Danio rerio 40S ribosomal protein S24 (rps24)

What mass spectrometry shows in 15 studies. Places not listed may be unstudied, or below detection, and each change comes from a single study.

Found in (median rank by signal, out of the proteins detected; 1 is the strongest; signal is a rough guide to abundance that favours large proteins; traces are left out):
- endothelial cells  no. 50 of 2000 (1 study)
- larval trunk  no. 240 of 5700 (1 study)
- larva  no. 190 of 1300 (1 study)
- gut  no. 170 of 480 (1 study)
- liver  no. 460 of 3000 (2 studies, 320 to 600)
- embryo  no. 700 of 5700 (2 studies, 520 to 880)
- testis  no. 470 of 1100 (1 study)
- eye  no. 870 of 2700 (1 study)
- sperm  no. 1200 of 4700 (1 study)
- heart atrium  no. 570 of 830 (1 study)
- atrium  no. 1500 of 5300 (1 study)
- PAC2 cells  no. 1700 of 6400 (1 study)
- ventricle  no. 1600 of 5000 (1 study)

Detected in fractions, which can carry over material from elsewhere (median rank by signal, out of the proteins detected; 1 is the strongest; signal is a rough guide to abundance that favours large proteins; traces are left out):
- lens, cortex  no. 140 of 1600 (1 study)
- lens, nucleus  no. 260 of 1500 (1 study)

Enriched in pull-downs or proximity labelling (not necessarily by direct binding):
- AHA-labeled (4 mM, 48 h) vs unlabeled control, in BONCAT (DBCO-agarose click) pull-downs from whole zebrafish larvae: 4.2-fold (n=3)